Title: P-loop containing nucleoside triphosphate hydrolases superfamily protein (At1g06720) in Arabidopsis thaliana

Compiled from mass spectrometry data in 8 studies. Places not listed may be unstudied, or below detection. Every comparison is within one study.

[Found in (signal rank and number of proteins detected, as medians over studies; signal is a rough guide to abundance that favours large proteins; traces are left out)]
  embryo | no. 1300 of 1900 (1 study)
  seedling | no. 3300 of 6000 (2 studies, 2400 to 4200)

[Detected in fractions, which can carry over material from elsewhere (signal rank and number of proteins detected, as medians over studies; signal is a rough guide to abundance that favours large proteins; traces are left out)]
  root, plasma membrane | no. 1100 of 4800 (1 study)
  inflorescence, nuclei-enriched extract | no. 880 of 3200 (1 study)

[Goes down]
  Arabidopsis thaliana Col-0 plants | nitrogen starvation vs control with nitrogen | quantified only in control (n=4)

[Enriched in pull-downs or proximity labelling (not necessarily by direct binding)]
  streptavidin pull-downs from 10-day-old Arabidopsis thaliana seedlings | PININ-TurboID vs TurboID-YFP control | quantified only in PININ-TurboID (n=3)
  streptavidin pull-downs from biotin-treated Arabidopsis thaliana seedlings expressing TurboID fusions | RSB-TurboID pull-down vs YFP-TurboID control | 3x (n=3)